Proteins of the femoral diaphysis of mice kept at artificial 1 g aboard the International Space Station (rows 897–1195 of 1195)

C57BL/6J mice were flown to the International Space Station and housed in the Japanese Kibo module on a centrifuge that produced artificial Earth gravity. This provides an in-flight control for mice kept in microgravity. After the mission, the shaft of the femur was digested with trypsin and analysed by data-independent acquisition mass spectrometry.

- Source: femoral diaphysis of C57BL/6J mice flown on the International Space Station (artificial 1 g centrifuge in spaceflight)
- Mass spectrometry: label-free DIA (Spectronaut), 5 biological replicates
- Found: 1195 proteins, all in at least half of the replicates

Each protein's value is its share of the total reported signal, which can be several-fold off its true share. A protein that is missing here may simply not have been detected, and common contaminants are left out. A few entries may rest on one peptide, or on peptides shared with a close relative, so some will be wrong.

- Ubiquitin-fold modifier 1 (Ufm1)  6.5 ppm
- Ubiquitin-like FUBI-ribosomal protein eS30 fusion protein (Fau)  6.5 ppm
- Chromobox protein homolog 3 (Cbx3)  6.4 ppm
- Eukaryotic translation initiation factor 4B (Eif4b)  6.4 ppm
- Glia maturation factor gamma (Gmfg)  6.4 ppm
- Cyclic nucleotide-binding domain-containing protein 2 (Cnbd2)  6.3 ppm
- Protein transport protein Sec31A (Sec31a)  6.3 ppm
- Tubulin-specific chaperone A (Tbca)  6.2 ppm
- Galactokinase (Galk1)  6.2 ppm
- Small ribosomal subunit protein uS19 (Rps15)  6.2 ppm
- PDZ and LIM domain protein 1 (Pdlim1)  6.2 ppm
- Podocan (Podn)  6.1 ppm
- Amyloid beta precursor like protein 2 (Aplp2)  6.1 ppm
- Protein disulfide-isomerase A4 (Pdia4)  6.1 ppm
- Proteasome subunit beta type-5 (Psmb5)  6.1 ppm, seen in 4 of 5
- Translin-associated protein X (Tsnax)  6 ppm
- Chymotrypsin-like elastase family member 1 (Cela1)  6 ppm
- Latexin (Lxn)  6 ppm
- Prolyl-tRNA synthetase associated domain-containing protein 1 (Prorsd1)  5.9 ppm
- Delta-aminolevulinic acid dehydratase (Alad)  5.9 ppm
- Transmembrane emp24 domain-containing protein 9 (Tmed9)  5.9 ppm
- Inhibitor of carbonic anhydrase (Inhca)  5.9 ppm
- DAZ-associated protein 1 (Dazap1)  5.8 ppm
- ADP-sugar pyrophosphatase (Nudt5)  5.8 ppm
- Eukaryotic translation initiation factor 2 subunit 3, X-linked (Eif2s3x)  5.8 ppm
- RNA transcription, translation and transport factor protein (RTRAF)  5.7 ppm
- T-complex protein 1 subunit zeta (Cct6a)  5.7 ppm
- Beta-actin-like protein 2 (Actbl2)  5.7 ppm
- Cytochrome c oxidase assembly factor 3 homolog, mitochondrial (Coa3)  5.7 ppm, seen in 4 of 5
- NADH dehydrogenase [ubiquinone] iron-sulfur protein 3, mitochondrial (Ndufs3)  5.7 ppm
- T-complex protein 1 subunit theta (Cct8)  5.6 ppm
- Centromere protein V (Cenpv)  5.5 ppm
- Glycogenin-1 (Gyg1)  5.4 ppm
- Toll-interacting protein (Tollip)  5.4 ppm
- Adenosine kinase (Adk)  5.4 ppm
- Semaphorin-3D (Sema3d)  5.4 ppm
- Sorbitol dehydrogenase (Sord)  5.3 ppm
- Spliceosome RNA helicase Ddx39b (Ddx39b)  5.3 ppm
- Enoyl-CoA delta isomerase 1, mitochondrial (Eci1)  5.3 ppm
- Pterin-4-alpha-carbinolamine dehydratase 2 (Pcbd2)  5.3 ppm
- NADH dehydrogenase [ubiquinone] 1 alpha subcomplex subunit 6 (Ndufa6)  5.2 ppm
- Four and a half LIM domains protein 2 (Fhl2)  5.2 ppm
- Protein-L-isoaspartate(D-aspartate) O-methyltransferase (Pcmt1)  5.2 ppm
- Alpha-2-macroglobulin receptor-associated protein (Lrpap1)  5.2 ppm
- tRNA-splicing endonuclease subunit Sen2 (Tsen2)  5.2 ppm, seen in 3 of 5
- C-type mannose receptor 2 (Mrc2)  5.2 ppm
- Transmembrane emp24 domain-containing protein 10 (Tmed10)  5.2 ppm
- Uroporphyrinogen-III synthase (Uros)  5.2 ppm
- Scaffold protein ILK (Ilk)  5.1 ppm
- 1-phosphatidylinositol 4,5-bisphosphate phosphodiesterase delta-1 (Plcd1)  5.1 ppm
- Putative hydrolase DDAH2 (Ddah2)  5.1 ppm
- NADH dehydrogenase [ubiquinone] iron-sulfur protein 7, mitochondrial (Ndufs7)  5 ppm
- NADH dehydrogenase [ubiquinone] 1 beta subcomplex subunit 7 (Ndufb7)  5 ppm
- Golgi membrane protein 1 (Golm1)  5 ppm, seen in 4 of 5
- Eukaryotic peptide chain release factor subunit 1 (Etf1)  5 ppm
- NEDD8-conjugating enzyme Ubc12 (Ube2m)  5 ppm
- Inosine-5'-monophosphate dehydrogenase 2 (Impdh2)  4.9 ppm
- Src substrate cortactin (Cttn)  4.9 ppm
- Palmitoyl-protein thioesterase 1 (Ppt1)  4.9 ppm
- Transport and Golgi organization protein 1 homolog (Mia3)  4.9 ppm
- Creatine kinase S-type, mitochondrial (Ckmt2)  4.8 ppm, seen in 3 of 5
- Mannose-binding protein C (Mbl2)  4.8 ppm, seen in 4 of 5
- Thymidylate kinase (Dtymk)  4.8 ppm
- c-Myc-binding protein (Mycbp)  4.7 ppm
- NADH dehydrogenase [ubiquinone] iron-sulfur protein 6, mitochondrial (Ndufs6)  4.6 ppm
- T-complex protein 1 subunit eta (Cct7)  4.6 ppm, seen in 4 of 5
- Immunoglobulin kappa chain variable 6-17 (Igkv6-17)  4.6 ppm
- TSC22 domain family protein 1 (Tsc22d1)  4.6 ppm
- Coronin-1C (Coro1c)  4.6 ppm
- Tumor protein D52 (Tpd52)  4.5 ppm
- Calcium/calmodulin-dependent protein kinase type II subunit delta (Camk2d)  4.5 ppm
- Sorting nexin-12 (Snx12)  4.5 ppm
- Pyrroline-5-carboxylate reductase 3 (Pycr3)  4.4 ppm
- 2-oxoglutarate dehydrogenase complex component E1 (Ogdh)  4.4 ppm
- Glyoxylate reductase/hydroxypyruvate reductase (Grhpr)  4.4 ppm, seen in 4 of 5
- Vesicle-associated membrane protein-associated protein B (Vapb)  4.4 ppm
- AT-rich interactive domain-containing protein 1A (Arid1a)  4.4 ppm
- Histone-binding protein RBBP4 (Rbbp4)  4.3 ppm, seen in 4 of 5
- Neural cell adhesion molecule 1 (Ncam1)  4.3 ppm
- Carbonyl reductase [NADPH] 3 (Cbr3)  4.3 ppm, seen in 4 of 5
- Basigin (Bsg)  4.3 ppm
- 5'(3')-deoxyribonucleotidase, cytosolic type (Nt5c)  4.3 ppm
- Long-chain specific acyl-CoA dehydrogenase, mitochondrial (Acadl)  4.3 ppm
- NADH dehydrogenase [ubiquinone] 1 alpha subcomplex subunit 2 (Ndufa2)  4.2 ppm, seen in 4 of 5
- EH domain-containing protein 2 (Ehd2)  4.2 ppm
- p53-induced death domain-containing protein 1 (Pidd1)  4.2 ppm
- Filamin-B (Flnb)  4.2 ppm
- Charged multivesicular body protein 4b (Chmp4b)  4.1 ppm, seen in 4 of 5
- Small ribosomal subunit protein uS7 (Rps5)  4.1 ppm
- Transcription factor BTF3 homolog 4 (Btf3l4)  4.1 ppm, seen in 4 of 5
- Myosin-9 (Myh9)  4.1 ppm
- Tubulin alpha-8 chain (Tuba8)  4.1 ppm
- Solute carrier family 12 member 7 (Slc12a7)  4.1 ppm, seen in 3 of 5
- Aldehyde dehydrogenase 1A1 (Aldh1a1)  4.1 ppm
- Immunoglobulin J chain (Jchain)  4 ppm, seen in 4 of 5
- Collagen alpha-1(XXVIII) chain (Col28a1)  4 ppm, seen in 3 of 5
- DnaJ homolog subfamily B member 1 (Dnajb1)  4 ppm
- Polypyrimidine tract-binding protein 3 (Ptbp3)  4 ppm, seen in 3 of 5
- Hexokinase-1 (Hk1)  4 ppm, seen in 4 of 5
- Gap junction alpha-1 protein (Gja1)  4 ppm, seen in 3 of 5
- LIM domain and actin-binding protein 1 (Lima1)  3.9 ppm, seen in 4 of 5
- Fascin (Fscn1)  3.9 ppm
- Transcription elongation factor A protein 1 (Tcea1)  3.9 ppm
- Peptidyl-prolyl cis-trans isomerase D (Ppid)  3.9 ppm
- Guanine nucleotide-binding protein G(I)/G(S)/G(T) subunit beta-1 (Gnb1)  3.8 ppm, seen in 4 of 5
- von Willebrand factor A domain-containing protein 5A (Vwa5a)  3.8 ppm
- Testican-2 (Spock2)  3.8 ppm
- Small ribosomal subunit protein uS12 (Rps23)  3.8 ppm
- 55 kDa erythrocyte membrane protein (Mpp1)  3.8 ppm
- Phosphoglucomutase-1 (Pgm1)  3.8 ppm, seen in 4 of 5
- Carboxypeptidase B2 (Cpb2)  3.8 ppm
- Immunoglobulin superfamily member 8 (Igsf8)  3.7 ppm
- Polyadenylate-binding protein 2 (Pabpn1)  3.7 ppm
- NADH dehydrogenase [ubiquinone] iron-sulfur protein 5 (Ndufs5)  3.7 ppm
- Ribose-5-phosphate isomerase (Rpia)  3.7 ppm
- Programmed cell death 6-interacting protein (Pdcd6ip)  3.7 ppm
- Alpha-centractin (Actr1a)  3.7 ppm
- Peroxisomal multifunctional enzyme type 2 (Hsd17b4)  3.6 ppm
- Proteasome subunit alpha type-4 (Psma4)  3.6 ppm
- Elongin-C (Eloc)  3.6 ppm
- Acylphosphatase-2 (Acyp2)  3.6 ppm
- Large ribosomal subunit protein eL38 (Rpl38)  3.6 ppm
- Small ribosomal subunit protein eS25 (Rps25)  3.5 ppm
- Protein phosphatase 3 catalytic subunit alpha (Ppp3ca)  3.5 ppm
- Prostaglandin reductase 1 (Ptgr1)  3.5 ppm
- Protein FAM107B (Fam107b)  3.5 ppm
- Calcyclin-binding protein (Cacybp)  3.5 ppm
- Superoxide dismutase [Mn], mitochondrial (Sod2)  3.4 ppm, seen in 4 of 5
- DnaJ homolog subfamily C member 9 (Dnajc9)  3.4 ppm, seen in 4 of 5
- Alpha-actinin-3 (Actn3)  3.3 ppm, seen in 3 of 5
- Procollagen-lysine,2-oxoglutarate 5-dioxygenase 1 (Plod1)  3.3 ppm
- Ubiquitin-fold modifier-conjugating enzyme 1 (Ufc1)  3.3 ppm
- Filamin-C (Flnc)  3.3 ppm
- Programmed cell death protein 5 (Pdcd5)  3.3 ppm
- MLV-related proviral Env polyprotein (P10404)  3.3 ppm, seen in 4 of 5
- Guanine nucleotide-binding protein G(I)/G(S)/G(O) subunit gamma-12 (Gng12)  3.2 ppm
- Cytochrome b-c1 complex subunit 9 (Uqcr10)  3.2 ppm
- Musculoskeletal embryonic nuclear protein 1 (Mustn1)  3.2 ppm
- Golgi integral membrane protein 4 (Golim4)  3.1 ppm
- cAMP-dependent protein kinase type I-alpha regulatory subunit (Prkar1a)  3.1 ppm
- Receptor-type tyrosine-protein phosphatase mu (Ptprm)  3.1 ppm
- Golgi apparatus protein 1 (Glg1)  3.1 ppm
- Serine/threonine-protein kinase SIK2 (Sik2)  3.1 ppm
- Heme-binding protein 1 (Hebp1)  3.1 ppm
- Proteasome subunit beta type-9 (Psmb9)  3 ppm
- NADH dehydrogenase [ubiquinone] 1 alpha subcomplex subunit 5 (Ndufa5)  3 ppm
- RNA-binding protein Musashi homolog 2 (Msi2)  3 ppm
- Calcium-regulated heat stable protein 1 (Carhsp1)  3 ppm
- Lithostathine-1 (Reg1)  3 ppm
- Dynactin subunit 3 (Dctn3)  2.9 ppm
- Prostaglandin E synthase 3 (Ptges3)  2.8 ppm
- Eukaryotic translation initiation factor 4E (Eif4e)  2.8 ppm
- NADH dehydrogenase [ubiquinone] 1 alpha subcomplex subunit 10, mitochondrial (Ndufa10)  2.8 ppm, seen in 4 of 5
- Sorting nexin-2 (Snx2)  2.8 ppm
- 26S proteasome regulatory subunit 8 (Psmc5)  2.8 ppm
- Acyl-coenzyme A thioesterase 13 (Acot13)  2.8 ppm
- Glutamate--cysteine ligase regulatory subunit (Gclm)  2.8 ppm
- UBX domain-containing protein 1 (Ubxn1)  2.8 ppm, seen in 4 of 5
- Vimentin-type intermediate filament-associated coiled-coil protein (Vmac)  2.7 ppm
- Protein SEC13 homolog (Sec13)  2.7 ppm
- Ubiquitin carboxyl-terminal hydrolase 14 (Usp14)  2.7 ppm
- Prolyl 4-hydroxylase subunit alpha-2 (P4ha2)  2.6 ppm
- Protein CREG1 (Creg1)  2.6 ppm
- Alcohol dehydrogenase class-3 (Adh5)  2.6 ppm
- Coagulation factor XIII B chain (F13b)  2.6 ppm
- BPTF-associated chromatin complex component 1 (Bacc1)  2.5 ppm
- Mitochondrial peptide methionine sulfoxide reductase (Msra)  2.5 ppm
- Elongation factor 1-gamma (Eef1g)  2.5 ppm
- Protein NipSnap homolog 3B (Nipsnap3b)  2.5 ppm
- KH domain-containing, RNA-binding, signal transduction-associated protein 1 (Khdrbs1)  2.5 ppm
- Septin-7 (Septin7)  2.5 ppm
- Ran-specific GTPase-activating protein (Ranbp1)  2.5 ppm
- Serine hydrolase RBBP9 (Rbbp9)  2.4 ppm
- Serine hydrolase BPHL (Bphl)  2.4 ppm
- Splicing factor 3A subunit 2 (Sf3a2)  2.4 ppm
- Complement factor D (Cfd)  2.4 ppm
- Very long-chain specific acyl-CoA dehydrogenase, mitochondrial (Acadvl)  2.3 ppm, seen in 3 of 5
- RNA binding motif protein, X-linked-like-1 (Rbmxl1)  2.3 ppm
- Ubiquitin thioesterase OTUB1 (Otub1)  2.3 ppm, seen in 4 of 5
- Cytoplasmic aconitate hydratase (Aco1)  2.3 ppm
- CDGSH iron-sulfur domain-containing protein 1 (Cisd1)  2.2 ppm
- Transgelin (Tagln)  2.2 ppm
- Succinate--CoA ligase [ADP-forming] subunit beta, mitochondrial (Sucla2)  2.2 ppm
- NADH dehydrogenase [ubiquinone] flavoprotein 1, mitochondrial (Ndufv1)  2.2 ppm, seen in 4 of 5
- DnaJ homolog subfamily B member 11 (Dnajb11)  2.1 ppm, seen in 4 of 5
- Cytoplasmic dynein 1 light intermediate chain 1 (Dync1li1)  2.1 ppm, seen in 4 of 5
- Replication protein A 70 kDa DNA-binding subunit (Rpa1)  2.1 ppm
- Ectonucleotide pyrophosphatase/phosphodiesterase family member 1 (Enpp1)  2.1 ppm
- Bridging integrator 2 (Bin2)  2.1 ppm
- Adenosine 5'-monophosphoramidase HINT2 (Hint2)  2 ppm
- Ubiquitin-conjugating enzyme E2 K (Ube2k)  2 ppm, seen in 4 of 5
- C-1-tetrahydrofolate synthase, cytoplasmic (Mthfd1)  2 ppm
- General transcription factor II-I (Gtf2i)  1.9 ppm
- BolA-like protein 2 (Bola2)  1.9 ppm
- Twinfilin-1 (Twf1)  1.9 ppm
- Charged multivesicular body protein 1a (Chmp1a)  1.9 ppm
- Peptidyl-prolyl cis-trans isomerase NIMA-interacting 1 (Pin1)  1.9 ppm
- Sulfide:quinone oxidoreductase, mitochondrial (Sqor)  1.8 ppm, seen in 4 of 5
- Selenoprotein F (Selenof)  1.8 ppm
- Heat shock 70 kDa protein 4 (Hspa4)  1.8 ppm
- Peptidyl-prolyl cis-trans isomerase-like 1 (Ppil1)  1.8 ppm, seen in 3 of 5
- BUB3-interacting and GLEBS motif-containing protein ZNF207 (Znf207)  1.8 ppm, seen in 3 of 5
- COP9 signalosome complex subunit 5 (Cops5)  1.8 ppm
- Paralemmin-1 (Palm)  1.8 ppm, seen in 3 of 5
- Paraspeckle component 1 (Pspc1)  1.8 ppm, seen in 4 of 5
- Lambda-crystallin homolog (Cryl1)  1.7 ppm
- Lysine--tRNA ligase (Kars1)  1.7 ppm
- Protein DDI1 homolog 2 (Ddi2)  1.7 ppm, seen in 4 of 5
- 3-mercaptopyruvate sulfurtransferase (Mpst)  1.7 ppm
- U2 small nuclear ribonucleoprotein A' (Snrpa1)  1.6 ppm
- Arsenite methyltransferase (As3mt)  1.6 ppm
- T-complex protein 1 subunit delta (Cct4)  1.6 ppm, seen in 4 of 5
- S-adenosylmethionine synthase isoform type-2 (Mat2a)  1.6 ppm, seen in 4 of 5
- Myotilin (Myot)  1.6 ppm
- Glucosamine-6-phosphate deaminase 1 (Gnpda1)  1.6 ppm
- Large ribosomal subunit protein uL30 (Rpl7)  1.5 ppm
- NADH dehydrogenase [ubiquinone] 1 alpha subcomplex subunit 12 (Ndufa12)  1.5 ppm
- Integrin beta-2 (Itgb2)  1.5 ppm, seen in 4 of 5
- Death-associated protein 1 (Dap)  1.5 ppm
- Dihydrofolate reductase (Dhfr)  1.5 ppm
- Angiopoietin-related protein 2 (Angptl2)  1.5 ppm, seen in 4 of 5
- Reticulocalbin-2 (Rcn2)  1.5 ppm, seen in 3 of 5
- Sorting nexin-5 (Snx5)  1.5 ppm, seen in 4 of 5
- Copine-3 (Cpne3)  1.5 ppm
- Glutathione S-transferase Mu 2 (Gstm2)  1.5 ppm
- ADAMTS-like protein 2 (Adamtsl2)  1.4 ppm
- DNA replication licensing factor MCM4 (Mcm4)  1.4 ppm
- TOM1-like protein 2 (Tom1l2)  1.4 ppm
- Ubiquitin carboxyl-terminal hydrolase 5 (Usp5)  1.4 ppm
- Alpha-synuclein (Snca)  1.4 ppm
- Translation machinery-associated protein 7 (Tma7)  1.4 ppm, seen in 3 of 5
- Protein NipSnap homolog 2 (Nipsnap2)  1.3 ppm, seen in 4 of 5
- SAP domain-containing ribonucleoprotein (Sarnp)  1.3 ppm
- Dynamin-2 (Dnm2)  1.3 ppm
- Acylamino-acid-releasing enzyme (Apeh)  1.3 ppm
- Hepatic triacylglycerol lipase (Lipc)  1.3 ppm
- WD repeat-containing protein 5 (Wdr5)  1.3 ppm, seen in 3 of 5
- PDZ and LIM domain protein 3 (Pdlim3)  1.3 ppm, seen in 3 of 5
- Ig heavy chain V region AC38 205.12 (P06330)  1.2 ppm, seen in 3 of 5
- 5'-3' exonuclease PLD3 (Pld3)  1.2 ppm
- Cytochrome c oxidase copper chaperone (Cox17)  1.2 ppm, seen in 4 of 5
- ATP-dependent RNA helicase DDX1 (Ddx1)  1.2 ppm, seen in 3 of 5
- Beta-centractin (Actr1b)  1.2 ppm
- Myosin regulatory light chain 2, ventricular/cardiac muscle isoform (Myl2)  1.2 ppm, seen in 3 of 5
- Charged multivesicular body protein 2a (Chmp2a)  1.1 ppm, seen in 3 of 5
- Slit homolog 2 protein (Slit2)  1.1 ppm
- Myosin-binding protein C, fast-type (Mybpc2)  1 ppm, seen in 3 of 5
- Complement component C8 alpha chain (C8a)  0.98 ppm, seen in 4 of 5
- Eukaryotic translation initiation factor 2A (Eif2a)  0.97 ppm, seen in 3 of 5
- Protein kinase C and casein kinase substrate in neurons protein 2 (Pacsin2)  0.95 ppm, seen in 4 of 5
- NADH dehydrogenase [ubiquinone] 1 subunit C2 (Ndufc2)  0.95 ppm
- CGG triplet repeat-binding protein 1 (Cggbp1)  0.94 ppm
- Myosin-1 (Myh1)  0.92 ppm, seen in 3 of 5
- Dynein light chain Tctex-type 3 (Dynlt3)  0.91 ppm, seen in 3 of 5
- DNA damage-binding protein 1 (Ddb1)  0.91 ppm, seen in 4 of 5
- Inhibin beta A chain (Inhba)  0.89 ppm, seen in 4 of 5
- Spectrin alpha chain, erythrocytic 1 (Spta1)  0.88 ppm, seen in 3 of 5
- Non-selective voltage-gated ion channel VDAC3 (Vdac3)  0.87 ppm, seen in 3 of 5
- Tyrosine-protein kinase SYK (Syk)  0.85 ppm, seen in 4 of 5
- Dual specificity protein phosphatase 3 (Dusp3)  0.85 ppm
- Transferrin receptor protein 1 (Tfrc)  0.84 ppm, seen in 3 of 5
- MAM domain-containing protein 2 (Mamdc2)  0.83 ppm, seen in 4 of 5
- Coiled-coil domain-containing protein 80 (Ccdc80)  0.8 ppm
- NADH dehydrogenase [ubiquinone] 1 beta subcomplex subunit 3 (Ndufb3)  0.79 ppm, seen in 3 of 5
- Tyrosine-protein phosphatase non-receptor type 1 (Ptpn1)  0.76 ppm
- Ribosome maturation protein SBDS (Sbds)  0.75 ppm, seen in 4 of 5
- RNA-splicing ligase RtcB homolog (Rtcb)  0.73 ppm, seen in 3 of 5
- Bis(5'-nucleosyl)-tetraphosphatase [asymmetrical] (Nudt2)  0.72 ppm
- Switch-associated protein 70 (Swap70)  0.71 ppm, seen in 4 of 5
- Delta(14)-sterol reductase LBR (Lbr)  0.7 ppm
- Xaa-Pro dipeptidase (Pepd)  0.67 ppm
- Anaphase-promoting complex subunit CDC26 (Cdc26)  0.65 ppm
- Large ribosomal subunit protein eL21 (Rpl21)  0.62 ppm, seen in 3 of 5
- Neutrophil cytosol factor 1 (Ncf1)  0.61 ppm, seen in 3 of 5
- Dipeptidyl peptidase 3 (Dpp3)  0.61 ppm, seen in 3 of 5
- Ras GTPase-activating protein-binding protein 2 (G3bp2)  0.61 ppm
- High mobility group protein B2 (Hmgb2)  0.61 ppm, seen in 3 of 5
- AP-2 complex subunit mu (Ap2m1)  0.59 ppm
- RNA-binding protein 14 (Rbm14)  0.56 ppm, seen in 4 of 5
- Pleiotrophin (Ptn)  0.55 ppm
- Tropomyosin beta chain (Tpm2)  0.53 ppm, seen in 3 of 5
- Cytochrome c oxidase subunit 7A1, mitochondrial (Cox7a1)  0.51 ppm, seen in 3 of 5
- Splicing factor 1 (Sf1)  0.5 ppm, seen in 3 of 5
- Disabled homolog 2-interacting protein (Dab2ip)  0.49 ppm
- Secretoglobin family 1C member 1 (Scgb1c1)  0.48 ppm, seen in 4 of 5
- UV excision repair protein RAD23 homolog A (Rad23a)  0.45 ppm, seen in 4 of 5
- Small ribosomal subunit protein uS4 (Rps9)  0.45 ppm
- Regenerating islet-derived protein 3-gamma (Reg3g)  0.43 ppm
- Troponin C, skeletal muscle (Tnnc2)  0.43 ppm, seen in 3 of 5
- Proteasome activator complex subunit 2 (Psme2)  0.42 ppm, seen in 3 of 5
- Protein FAM98B (Fam98b)  0.38 ppm
- Trans-Golgi network integral membrane protein 1 (Tgoln1)  0.37 ppm, seen in 4 of 5
- IST1 homolog (Ist1)  0.36 ppm, seen in 3 of 5
- Regulation of nuclear pre-mRNA domain-containing protein 1B (Rprd1b)  0.33 ppm, seen in 4 of 5
- Probable ATP-dependent RNA helicase DDX6 (Ddx6)  0.32 ppm, seen in 3 of 5
- Pleckstrin homology-like domain family A member 1 (Phlda1)  0.26 ppm, seen in 4 of 5
- Fermitin family homolog 3 (Fermt3)  0.13 ppm, seen in 3 of 5
- Tyrosine-protein kinase CSK (Csk)  0.055 ppm, seen in 3 of 5
- Porphobilinogen deaminase (Hmbs)  0.00046 ppm, seen in 3 of 5